**Mitochondrial phosphate carrier protein 2, mitochondrial (MPT2) in Arabidopsis thaliana**

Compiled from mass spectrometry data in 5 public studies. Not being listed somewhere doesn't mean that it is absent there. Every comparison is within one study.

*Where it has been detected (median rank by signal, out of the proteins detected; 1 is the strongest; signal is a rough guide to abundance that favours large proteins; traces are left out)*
root: #2500 of 7100 (2 studies, 2300 to 2700)

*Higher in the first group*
leaves of mature rosette of Arabidopsis thaliana; ciaf1-1 mutant vs wild type Col-0: 2.4x (n=2)
12-day-old Arabidopsis thaliana seedlings; snap33-1 mutant vs wild type: 5.6x (n=3)
Arabidopsis thaliana plants; nitrogen starvation vs control with nitrogen, in atg5 knockout: quantified only in atg5 N starvation (n=4)
Arabidopsis thaliana plants; nitrogen starvation vs control with nitrogen, in atg7 knockout: quantified only in atg7 N starvation (n=4)
Arabidopsis thaliana plants; nitrogen starvation vs control with nitrogen, in atg8 nine-gene mutant: quantified only in atg8 N starvation (n=4)

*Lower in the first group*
roots of 11-day-old Arabidopsis thaliana seedlings; 10 mM KNO3 vs 1 mM KNO3, in anac mutant: 4.1x (n=3)
shoots of Arabidopsis thaliana seedlings; 48 h phosphate resupply vs continued phosphate starvation: 2.3x (n=4)